## Os05g0160100 (Os05g0160100 protein) in Oryza sativa

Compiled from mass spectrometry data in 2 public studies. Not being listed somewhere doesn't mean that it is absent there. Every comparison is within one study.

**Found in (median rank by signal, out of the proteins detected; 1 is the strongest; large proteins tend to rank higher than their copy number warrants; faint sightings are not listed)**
- seed [#2800 of 6000 (1 study)]
- leaf [#4200 of 7000 (2 studies)]

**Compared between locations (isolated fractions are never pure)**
- seed vs leaf, in Oryza sativa: 1.6x higher (n=3)